**Proteus mirabilis argR (Arginine repressor)**

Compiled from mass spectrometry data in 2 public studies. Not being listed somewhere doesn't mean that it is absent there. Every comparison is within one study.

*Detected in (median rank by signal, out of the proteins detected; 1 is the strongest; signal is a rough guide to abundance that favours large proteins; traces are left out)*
  biofilm (Proteus mirabilis with Escherichia coli with Enterococcus faecalis)	no. 360 of 5700 (1 study)
  biofilm (Proteus mirabilis with Escherichia coli)	no. 400 of 5300 (1 study)
  biofilm (Proteus mirabilis with Enterococcus faecalis)	no. 390 of 5000 (1 study)
  cultured cells	no. 550 of 1700 (1 study)